== Anaerobic nitric oxide reductase flavorubredoxin (norV) in Escherichia coli [Q46877] ==

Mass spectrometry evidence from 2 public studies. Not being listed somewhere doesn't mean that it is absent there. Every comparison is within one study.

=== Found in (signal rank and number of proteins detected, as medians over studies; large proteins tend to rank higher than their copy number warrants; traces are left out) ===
biofilm (Proteus mirabilis with Escherichia coli)  no. 3100 of 5300 (1 study)
biofilm (Proteus mirabilis with Escherichia coli with Enterococcus faecalis)  no. 3200 of 5700 (1 study)

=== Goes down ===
tusA deletion vs wild type — Escherichia coli BW25113 cells grown anaerobically in LB with nitrate — 23x (n=3)